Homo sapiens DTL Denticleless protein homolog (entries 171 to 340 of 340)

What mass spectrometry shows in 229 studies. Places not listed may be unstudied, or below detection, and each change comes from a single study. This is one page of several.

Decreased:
* human HEK293 cells; SDHA knockout vs control: 1.8× (n=3)
* CD34-positive hematopoietic stem cells from mobilized peripheral blood of healthy donors, expanded in vitro; 14 days on 2D polystyrene vs day 0: 2.4× (n=4)
* CD34-positive hematopoietic stem cells from mobilized peripheral blood of healthy donors, expanded in vitro; 14 days on 3D PDMS scaffolds vs day 0: 3.3× (n=4)
* human HL-60 acute myeloid leukemia cells; venetoclax-azacitidine resistant subline vs parental: 1.6× (n=4)
* human HMC3 microglial cells; narciclasine (24 h) vs DMSO: 2.9× (n=3)
* human HT29 colorectal cancer cells; PHD2 and GSTP1 double knockout vs control: 2.2× (n=3)
* NP-40-insoluble fraction of human IMR90 lung fibroblasts; replicative senescent vs proliferative: 2.1× (n=4)
* NP-40-insoluble fraction of human IMR90 lung fibroblasts; replicative senescent vs proliferative, both ATP-supplemented: 2.4× (n=4)
* total lysate of human IMR90 lung fibroblasts; replicative senescent vs proliferative: 2× (n=4)
* proliferative early-passage human IMR90 lung fibroblasts; DMAG-17 (3 days) vs untreated: quantified only in untreated (n=3)
* human IMR90 lung fibroblasts; replicative senescence vs proliferative cells: 2.8× (n=4)
* human IMR90 lung fibroblasts; replicative senescence vs proliferative: 1.7× (n=4)
* human IMR90 lung fibroblasts; replicative senescence vs proliferative, both treated with 8 uM Bortezomib for 4 h: 1.6× (n=4)
* induced hepatocytes differentiated from human iPSCs in culture vs human induced pluripotent stem cells; induced hepatocytes vs iPSCs, both control: quantified only in iPSC control (n=5)
* human hiPSC-derived Ngn2-induced neurons vs human hiPSCs; Ngn2-induced neurons (18 days) vs hiPSCs: 6.6× (n=2)
* H9 human embryonic stem cells differentiating into induced neurons by NGN2 induction; day 1 vs day 0 of neuronal differentiation: 1.4× (n=2)
* H9 human embryonic stem cells differentiating into induced neurons by NGN2 induction; day 2 vs day 0 of neuronal differentiation: 1.7× (n=2)
* H9 human embryonic stem cells differentiating into induced neurons by NGN2 induction; day 4 vs day 0 of neuronal differentiation: 2.7× (n=2)
* H9 human embryonic stem cells differentiating into induced neurons by NGN2 induction; day 6 vs day 0 of neuronal differentiation: 3.1× (n=2); this study has 3 more such comparisons
* human iPSC-derived cells carrying doxycycline-inducible NGN2, cultured feeder-free; day 7 of neuronal induction vs undifferentiated iPSCs: quantified only in iPSC (n=3)
* human iPSC-derived cells carrying doxycycline-inducible NGN2, cultured feeder-free; day 14 of neuronal induction vs undifferentiated iPSCs: quantified only in iPSC (n=3)
* human iPSC-derived cardiomyocytes; day 60 vs day 5 of maturation, cTnC D65A mutant: quantified only in D65A day 5 (n=3)
* human KOLF2.1J iPSCs differentiated into neurons in culture; day 3 of neuronal differentiation vs undifferentiated iPSCs: 2.3× (n=5)
* human KOLF2.1J iPSCs differentiated into neurons in culture; day 10 of neuronal differentiation vs undifferentiated iPSCs: 6.5× (n=5)
* human KOLF2.1J iPSCs differentiated into neurons in culture; day 21 of neuronal differentiation vs undifferentiated iPSCs: 25× (n=5)
* human K029A melanoma cells; pitavastatin (24 h) vs DMSO, in BRAF-inhibitor resistant cells: 2.3× (n=3)
* chronically BRAF-inhibitor adapted human K029A melanoma cells; pitavastatin (24 h) vs DMSO, in LacZ-expressing cells: 1.9× (n=3)
* human MD55A3 melanoma cells; IFNγ (250 U/ml, 48 h) vs untreated: 8.7× (n=2)
* human MDA-MB-231 breast cancer cells; CD44 siRNA knockdown vs control: 1.5× (n=3)
* human MDA-MB-231 breast cancer cells; palbociclib (7 days) vs DMSO, in serum-containing medium: 2.9× (n=2)
* human MDA-MB-231 breast cancer cells; palbociclib (7 days) vs DMSO, serum-free medium for the last 24 h: 3× (n=3)
* human MDA-MB-231 breast cancer cells; wild-type CXCR4 overexpression vs control: 3.8× (n=3)
* human MDA-MB-231 triple-negative breast cancer cells; radioresistant vs parental (radiosensitive): 1.9× (n=3)
* human MHH-ES-1 Ewing sarcoma cells with doxycycline-inducible EWSR1-FLI1 shRNA; doxycycline-induced EWSR1-FLI1 knockdown vs untreated: 4× (n=3)
* human MIA PaCa-2 pancreatic cancer cells; JPH203 vs untreated: 1.5× (n=3)
* human MM.1S multiple myeloma cells; palbociclib (24 h) vs DMSO: 5× (n=2)
* human MM.1S multiple myeloma cells; YKL-06-102 (24 h) vs DMSO: 3.9× (n=2)
* human MM1.S multiple myeloma cells; dexamethasone vs solvent control: 2× (n=4)
* human MM1.S multiple myeloma cells; dexamethasone plus spironolactone 10 µM vs solvent control: 7× (n=4)
* human MM.1S multiple myeloma cells; E14 (1 µM, 18 h) vs DMSO: 2× (n=4)
* human NB1 neuroblastoma cells; ALKAL2 with lorlatinib vs ALKAL2 alone, 24 h: 1.9× (n=2)
* human NCI-H1944 lung adenocarcinoma cells; IFN-γ (48 h) vs no IFN-γ, both with PTP4A1 siRNA: 1.5× (n=3)
* human OMM2.5 uveal melanoma cells expressing Cas9 with a doxycycline-inducible CDS2 sgRNA; doxycycline-induced CDS2 knockout vs DMSO vehicle: 3.9× (n=3)
* human PANC-1 pancreatic cancer cells; RMC-7977 (24 h) vs DMSO: 1.8× (n=3)
* human PANC-1 pancreatic cancer cells; RMC-7977 (168 h) vs DMSO: 2.3× (n=3)
* human PC3 cells; compound T (48 h) vs DMSO: quantified only in PC3 DMSO (n=3)
* human SEM B-cell acute lymphoblastic leukemia cells carrying an auxin-inducible degron on CTCF; CTCF degradation by IAA (24 h) vs untreated: 1.4× (n=3)
* human SEM B-cell acute lymphoblastic leukemia cells carrying an auxin-inducible degron on CTCF; CTCF degradation by IAA (48 h) vs untreated: 1.4× (n=3)
* human SH-SY5Y neuroblastoma cells; retinoic acid in 10% FBS for 6 days vs undifferentiated: 2.1× (n=3)
* human SH-SY5Y neuroblastoma cells; retinoic acid then retinoic acid plus TPA in 10% FBS for 6 days vs undifferentiated: 2.6× (n=3)
* human SK-ES-1 Ewing sarcoma cells with doxycycline-inducible EWSR1-FLI1 shRNA; doxycycline-induced EWSR1-FLI1 knockdown vs untreated: 6.4× (n=3)
* human pluripotent stem cells differentiating into cerebral organoids; 8 days vs 0 min of differentiation: 1.4× (n=4)
* human SW1222 colorectal cancer cells; hypoxia vs normoxia, both at pH 6.4: 4× (n=3)
* human SW1222 colorectal cancer cells; acidic pH 6.4 vs pH 7.4, both in hypoxia: 3× (n=3)
* human SW620 colorectal adenocarcinoma cells vs human SW480 colorectal adenocarcinoma cells; SW620 vs SW480 cells: 1.6× (n=3)
* human THP-1 monocytic cells; 40 nM bis-HTE-dd-cGAMP for 18 h vs untreated: 2.5× (n=4)
* small extracellular vesicles from human triple-negative breast cancer cells; chloroquine vs untreated: 1.3× (n=3)
* human naive pluripotent stem cells differentiated in 2D culture toward trophectoderm; 2% DMSO vs N2B27 medium without DMSO: 1.9×

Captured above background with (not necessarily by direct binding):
* anti-FLAG pull-downs from human BT-16 atypical teratoid rhabdoid tumor cells; 3xFLAG-AMBRA1 pull-down vs 3xFLAG alone, both with pevonedistat: 3.6× (n=5)
* anti-FLAG pull-downs from human CHLA-266 atypical teratoid rhabdoid tumor cells; 3xFLAG-AMBRA1 pull-down vs 3xFLAG alone, both with pevonedistat: 4.4× (n=5)
* GFP-Trap pull-downs from human HEK293 cells overexpressing EGFP-tagged constructs; EGFP-MAST1 truncation mast27 pull-down vs EGFP alone: 39× (n=3)
* GFP-Trap pull-downs from human HEK293 cells overexpressing EGFP-tagged constructs; EGFP-MAST1 truncation mast116 pull-down vs EGFP alone: 37× (n=3)
* GFP-Trap pull-downs from human HEK293 cells overexpressing EGFP-tagged constructs; EGFP-MAST1 truncation mast168 pull-down vs EGFP alone: 42× (n=3)
* RNA-binding protein pull-downs from human Jurkat T cells co-incubated with EVs from RBE cells; EV RNA-tagged pull-down vs control, 3 h co-incubation: quantified only in EV RNA 3 h (n=3)

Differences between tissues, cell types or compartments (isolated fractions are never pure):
* Homo sapiens; fibroblasts vs iPSCs: 5.1× lower (n=3)
* Homo sapiens; foreskin fibroblasts vs H9 embryonic stem cells: 1.7× lower (n=3)
* Homo sapiens; foreskin fibroblasts vs HS980 embryonic stem cells: 2× lower (n=3)
* Homo sapiens; HepG2 cells vs PH5CH hepatocytes: 3.1× lower (n=3)
* Homo sapiens; HLE cells vs PH5CH hepatocytes: 2.1× lower (n=3)
* Homo sapiens; HT-29 cells vs iPSCs: 2× lower (n=3)
* Homo sapiens; RKO cells vs iPSCs: 2.1× lower (n=3)

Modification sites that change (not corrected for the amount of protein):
* K432 acetylation (Q9NZJ0): human HAP1 cells; MS-275 (3 µM, 24 h) vs untreated: 1.9× higher (n=3)
* S425 phosphorylation (Q9NZJ0): human A549 cells; HBSS starvation (1 h) vs fed DMEM: 2.1× higher (n=6)
* S425 phosphorylation (Q9NZJ0): human A549 cells; rapamycin (1 h) vs untreated in DMEM: 3.4× higher (n=6)
* S425 phosphorylation (Q9NZJ0): human U251 glioblastoma cells; 10 µM ALGERNON (72 h) vs untreated: 2× higher (n=4)
* S425 and/or S428 phosphorylation (Q9NZJ0): human BL-2 Burkitt lymphoma cells; 30 min anti-IgM stimulation vs unstimulated, both with DMSO solvent: 2.2× lower (n=2)
* S428 phosphorylation (Q9NZJ0): human BT-474 cells; 10% serum (10 min) vs untreated: 63× lower (n=4)
* S478 phosphorylation (Q9NZJ0): human NCI-H358 lung cancer cells; MRTX1257 (24 h) vs DMSO: 2.9× lower (n=4)
* S478 phosphorylation (Q9NZJ0): human NCI-H358 lung cancer cells; MRTX1257 (72 h) vs DMSO: 2.3× higher (n=4)
* S478 phosphorylation (Q9NZJ0): human HCT116 cells; Salmonella infection (30 min) vs uninfected: 2.1× lower (n=3)
* S478 phosphorylation (Q9NZJ0): human MIA PaCa-2 pancreatic cancer cells; MRTX1257 (24 h) vs DMSO: 2.8× lower (n=4)
* S478 phosphorylation (Q9NZJ0): human PANC-1 pancreatic carcinoma cells; vvDD-IL2 vaccinia virus infection vs mock: 1.9× lower (n=4)
* S478 phosphorylation (Q9NZJ0): human pluripotent stem cells differentiating into cerebral organoids; 8 days vs 0 min of differentiation: 1.6× lower (n=4)
* S485 phosphorylation (Q9NZJ0): human BE(2)-C MYCN-amplified neuroblastoma cells; DPI vs untreated: 4.5× lower (n=3)
* S485 phosphorylation (Q9NZJ0): human BE(2)-C MYCN-amplified neuroblastoma cells; vincristine vs untreated: 2.8× lower (n=3)
* S485 phosphorylation (Q9NZJ0): human BL-2 Burkitt lymphoma cells; 30 min anti-IgM stimulation vs unstimulated, both with DMSO solvent: 1.4× higher (n=2)
* S485 phosphorylation (Q9NZJ0): human DLD-1 cells; 10% serum (10 min) vs untreated: 3.9× higher (n=4)
* S485 phosphorylation (Q9NZJ0): human HaCaT cells; 10% serum (10 min) vs untreated: 3.3× higher (n=4)
* S485 phosphorylation (Q9NZJ0): human hepatocellular carcinoma cells, phosphopeptide-enriched; glucagon vs vehicle: quantified only in glucagon (n=4)
* S485 phosphorylation (Q9NZJ0): human foreskin fibroblast HFF-1 cells; monkeypox virus infection (12 h) vs mock: 2.9× higher (n=5)
* S485 phosphorylation (Q9NZJ0): human foreskin fibroblast HFF-1 cells; monkeypox virus infection (24 h) vs mock: 6.3× higher (n=5)
* S485 phosphorylation (Q9NZJ0): human iPSC-derived alveolar epithelial type 2 cells carrying doxycycline-inducible KRAS G12D; doxycycline-induced KRAS G12D vs vehicle: 1.3× lower (n=4)
* S485 phosphorylation (Q9NZJ0): human ML-1 cells; 10% serum (10 min) vs untreated: 45× higher (n=4)
* S485 phosphorylation (Q9NZJ0): human PANC-1 pancreatic carcinoma cells; vvDD-IL2 vaccinia virus infection vs mock: 1.3× lower (n=4)
* S485 phosphorylation (Q9NZJ0): human pluripotent stem cells differentiating into cerebral organoids; 4 days vs 0 min of differentiation: 1.5× higher (n=4)
* S485 phosphorylation (Q9NZJ0): human U251 glioblastoma cells; 10 µM ALGERNON (72 h) vs untreated: 1.8× higher (n=4)
* S487 phosphorylation (Q9NZJ0): human D425 medulloblastoma cells; bFGF (50 ng/ml, 5 min) vs PBS, both with DMSO pretreatment: 1.3× higher (n=3)
* S487 phosphorylation (Q9NZJ0): human D425 medulloblastoma cells; bFGF (50 ng/ml, 5 min) vs PBS, both with Prostetin pretreatment: 1.4× higher (n=3)
* S488 phosphorylation (Q9NZJ0): human HaCaT cells; 10% serum (10 min) vs untreated: 44× higher (n=4)
* S490 phosphorylation (Q9NZJ0): human BT-474 cells; 10% serum (10 min) vs untreated: 2.9× lower (n=4)
* S490 phosphorylation (Q9NZJ0): human DLD-1 cells; 10% serum (10 min) vs untreated: 5.5× lower (n=4)
* S490 phosphorylation (Q9NZJ0): human NCI-H358 lung cancer cells; MRTX1257 (24 h) vs DMSO: 2.7× lower (n=4)
* S490 phosphorylation (Q9NZJ0): human foreskin fibroblast HFF-1 cells; monkeypox virus infection (24 h) vs mock: 6× higher (n=5)
* S490 phosphorylation (Q9NZJ0): human PANC-1 pancreatic carcinoma cells; vvDD-IL2 vaccinia virus infection vs mock: 2.5× lower (n=4)
* S490 phosphorylation (Q9NZJ0): human pancreatic ductal adenocarcinoma cells; copanlisib (24 h) vs vehicle control (24 h): 2.5× lower (n=3)
* S490 phosphorylation (Q9NZJ0): human pancreatic ductal adenocarcinoma cells; copanlisib plus subasumstat (24 h) vs vehicle control (24 h): 2.2× lower (n=3)
* S490 phosphorylation (Q9NZJ0): human retinal pigment epithelial cells; USP7 inhibitor (4 h) vs untreated: 1.5× lower (n=2)
* S490 phosphorylation (Q9NZJ0): human pluripotent stem cells differentiating into cerebral organoids; 8 days vs 0 min of differentiation: 1.5× lower (n=4)
* S512 phosphorylation (Q9NZJ0): human 59M ovarian cancer cells; CT45 siRNA vs control siRNA, carboplatin: 2.4× higher (n=4)
* S512 phosphorylation (Q9NZJ0): human foreskin fibroblast HFF-1 cells; monkeypox virus infection (24 h) vs mock: 1.7× higher (n=5)
* S512 phosphorylation (Q9NZJ0): human OVCAR5 ovarian cancer cells; cisplatin for 24 h vs untreated, V5-CT45 cells: 1.6× higher (n=4)
* S512 phosphorylation (Q9NZJ0): human pancreatic ductal adenocarcinoma cells; copanlisib (24 h) vs vehicle control (24 h): 1.8× lower (n=3)
* S512 phosphorylation (Q9NZJ0): human pancreatic ductal adenocarcinoma cells; copanlisib plus subasumstat (24 h) vs vehicle control (24 h): 1.6× lower (n=3)
* S512 phosphorylation (Q9NZJ0): human retinal pigment epithelial cells; USP7 inhibitor (2 h) vs untreated: 1.7× lower (n=3)
* S512 phosphorylation (Q9NZJ0): human retinal pigment epithelial cells; USP7 inhibitor (4 h) vs untreated: 1.5× lower (n=2)
* S512 phosphorylation (Q9NZJ0): human retinal pigment epithelial cells; okadaic acid vs untreated: 1.5× lower (n=3)
* S557 phosphorylation (Q9NZJ0): human BL-2 Burkitt lymphoma cells; 30 min anti-IgM stimulation vs unstimulated, both with DMSO solvent: 1.8× higher (n=2)
* S557 phosphorylation (Q9NZJ0): human D425 medulloblastoma cells; bFGF (50 ng/ml, 5 min) vs PBS, both with DMSO pretreatment: 1.5× higher (n=3)
* S557 phosphorylation (Q9NZJ0): human D425 medulloblastoma cells; bFGF (50 ng/ml, 5 min) vs PBS, both with Prostetin pretreatment: 1.6× higher (n=3)
* S557 phosphorylation (Q9NZJ0): human DLD-1 cells; 10% serum (10 min) vs untreated: 26× higher (n=4)
* S557 phosphorylation (Q9NZJ0): human HCT116 cells; Salmonella infection for 2 h vs 30 min: 1.7× lower (n=3)
* S557 phosphorylation (Q9NZJ0): human Jurkat T cells; activation for 15 min vs unstimulated: 2× higher (n=3)
* S557 phosphorylation (Q9NZJ0): human WM239a melanoma cells stably expressing BRAF V600E; trametinib (1 µM, 2 h) vs DMSO: 4.2× lower (n=4)
* S655 phosphorylation (Q9NZJ0): human pluripotent stem cells differentiating into cerebral organoids; 4 days vs 0 min of differentiation: 1.4× lower (n=4)
* S655 phosphorylation (Q9NZJ0): human pluripotent stem cells differentiating into cerebral organoids; 8 days vs 0 min of differentiation: 1.9× lower (n=4)
* S656 phosphorylation (Q9NZJ0): human RPE-1 retinal pigment epithelial cells; DYRK1A(WT)-SFB overexpression vs parental: 4.7× lower (n=4)
* S656 phosphorylation (Q9NZJ0): human RPE-1 retinal pigment epithelial cells; kinase-dead DYRK1A(K188R)-SFB vs wild-type DYRK1A-SFB overexpression: 6.3× higher (n=4)
* S656 phosphorylation (Q9NZJ0): human pluripotent stem cells differentiating into cerebral organoids; 8 days vs 0 min of differentiation: 2.4× lower (n=4)
* S676 phosphorylation (Q9NZJ0): human PANC-1 pancreatic carcinoma cells; vvDD-IL2 vaccinia virus infection vs mock: 1.7× lower (n=4)
* S676 phosphorylation (Q9NZJ0): human pluripotent stem cells differentiating into cerebral organoids; 8 days vs 0 min of differentiation: 1.8× lower (n=4)
* S679 phosphorylation (Q9NZJ0): human NCI-H358 lung cancer cells; MRTX1257 (24 h) vs DMSO: 3.2× lower (n=4)
* S679 phosphorylation (Q9NZJ0): human NCI-H358 lung cancer cells; MRTX1257 (72 h) vs DMSO: 2× higher (n=4)
* S679 phosphorylation (Q9NZJ0): human MIA PaCa-2 pancreatic cancer cells; MRTX1257 (24 h) vs DMSO: 2.8× lower (n=4)
* S679 phosphorylation (Q9NZJ0): human OVCAR5 ovarian cancer cells; cisplatin for 24 h vs untreated, V5-CT45 cells: quantified only in CT45 cisplatin 24h (n=4)
* S679 phosphorylation (Q9NZJ0): human PANC-1 pancreatic carcinoma cells; vvDD-IL2 vaccinia virus infection vs mock: 1.6× lower (n=4)
* S679 phosphorylation (Q9NZJ0): human pancreatic ductal adenocarcinoma cells; copanlisib (24 h) vs vehicle control (24 h): 3.6× lower (n=3)
* S679 phosphorylation (Q9NZJ0): human pancreatic ductal adenocarcinoma cells; copanlisib plus subasumstat (24 h) vs vehicle control (24 h): 2.9× lower (n=3)
* S679 phosphorylation (Q9NZJ0): human RPE-1 retinal pigment epithelial cells; DYRK1A(WT)-SFB overexpression vs parental: 4.9× lower (n=4)
* S679 phosphorylation (Q9NZJ0): human RPE-1 retinal pigment epithelial cells; kinase-dead DYRK1A(K188R)-SFB vs wild-type DYRK1A-SFB overexpression: 5.4× higher (n=4)
* S679 phosphorylation (Q9NZJ0): human pluripotent stem cells differentiating into cerebral organoids; 4 days vs 0 min of differentiation: 1.4× lower (n=4)
* S679 phosphorylation (Q9NZJ0): human pluripotent stem cells differentiating into cerebral organoids; 8 days vs 0 min of differentiation: 1.7× lower (n=4)
* S679 phosphorylation (Q9NZJ0): human SW837 colorectal cancer cells; MRTX1257 (24 h) vs DMSO: 1.7× lower (n=4)
* S727 phosphorylation (Q9NZJ0): human BL-2 Burkitt lymphoma cells; 30 min anti-IgM stimulation vs unstimulated, both with DMSO solvent: 1.8× higher (n=2)
* T196 phosphorylation (Q9NZJ0): human SW-480 colorectal adenocarcinoma cells; LB-100 (4 µM, 12 h) vs untreated: 2× higher (n=4)
* T196 phosphorylation (Q9NZJ0): human U251 glioblastoma cells; 10 µM ALGERNON (72 h) vs untreated: 1.8× higher (n=4)
* T429 phosphorylation (Q9NZJ0): human 5637 bladder cancer cells; hypoxia and glucose deprivation vs normoxia and glucose-replete: quantified only in 5637 normoxia (n=3)
* T429 phosphorylation (Q9NZJ0): human A549 cells; HBSS starvation (1 h) vs fed DMEM: 2.5× lower (n=6)
* T429 phosphorylation (Q9NZJ0): human NCI-H358 lung cancer cells; MRTX1257 (24 h) vs DMSO: 3.2× lower (n=4)
* T429 phosphorylation (Q9NZJ0): human HCT116 cells; Salmonella infection (30 min) vs uninfected: 2.4× lower (n=3)
* T429 phosphorylation (Q9NZJ0): human Jurkat T cells; activation for 6 h vs unstimulated: 1.5× lower (n=3)
* T429 phosphorylation (Q9NZJ0): human PANC-1 pancreatic carcinoma cells; vvDD-IL2 vaccinia virus infection vs mock: 1.8× lower (n=4)
* T429 phosphorylation (Q9NZJ0): human RPE-1 retinal pigment epithelial cells; DYRK1A(WT)-SFB overexpression vs parental: 3× lower (n=4)
* T429 phosphorylation (Q9NZJ0): human RPE-1 retinal pigment epithelial cells; kinase-dead DYRK1A(K188R)-SFB vs wild-type DYRK1A-SFB overexpression: 3.4× higher (n=4)
* T429 phosphorylation (Q9NZJ0): human pluripotent stem cells differentiating into cerebral organoids; 4 days vs 0 min of differentiation: 1.6× lower (n=4)
* T429 phosphorylation (Q9NZJ0): human pluripotent stem cells differentiating into cerebral organoids; 8 days vs 0 min of differentiation: 2.3× lower (n=4)
* T429 phosphorylation (Q9NZJ0): human U251 glioblastoma cells; 10 µM ALGERNON (72 h) vs untreated: 3× higher (n=4)
* T508 phosphorylation (Q9NZJ0): FACS-sorted erythroid cells from in vitro differentiation of human CD34+ hematopoietic stem and progenitor cells; orthochromatic stage vs polychromatophilic stage: 4.2× lower (n=4)
* T516 phosphorylation (Q9NZJ0): human 59M ovarian cancer cells; CT45 siRNA vs control siRNA, carboplatin: 1.9× higher (n=4)
* T516 phosphorylation (Q9NZJ0): human A549-ACE2 cells; SARS-CoV-2 infection (24 h) vs mock: 1.7× lower (n=3)
* T516 phosphorylation (Q9NZJ0): FACS-sorted erythroid cells from in vitro differentiation of human CD34+ hematopoietic stem and progenitor cells; orthochromatic stage vs polychromatophilic stage: 11× lower (n=4)
* T516 phosphorylation (Q9NZJ0): human foreskin fibroblast HFF-1 cells; monkeypox virus infection (24 h) vs mock: 1.5× higher (n=5)
* T516 phosphorylation (Q9NZJ0): human OVCAR5 ovarian cancer cells; cisplatin for 24 h vs untreated, V5-CT45 cells: 2.3× higher (n=4)
* T516 phosphorylation (Q9NZJ0): human pancreatic ductal adenocarcinoma cells; copanlisib (24 h) vs vehicle control (24 h): 2.4× lower (n=3)
* T516 phosphorylation (Q9NZJ0): human pancreatic ductal adenocarcinoma cells; copanlisib plus subasumstat (24 h) vs vehicle control (24 h): 1.8× lower (n=3)
* T516 phosphorylation (Q9NZJ0): human retinal pigment epithelial cells; USP7 inhibitor (2 h) vs untreated: 1.5× lower (n=3)
* T516 phosphorylation (Q9NZJ0): human retinal pigment epithelial cells; USP7 inhibitor (4 h) vs untreated: 1.4× lower (n=2)
* T516 phosphorylation (Q9NZJ0): human retinal pigment epithelial cells; okadaic acid vs untreated: 1.5× lower (n=3)
* T516 phosphorylation (Q9NZJ0): human RPE1 epithelial cells; DYRK1B-SFB overexpression (doxycycline, 36 h) vs DYRK1B control line: 12× lower (n=2)
* T516 phosphorylation (Q9NZJ0): human RPE-1 retinal pigment epithelial cells; DYRK1A(WT)-SFB overexpression vs parental: 2.7× lower (n=4)
* T516 phosphorylation (Q9NZJ0): human RPE-1 retinal pigment epithelial cells; kinase-dead DYRK1A(K188R)-SFB vs wild-type DYRK1A-SFB overexpression: 2.5× higher (n=4)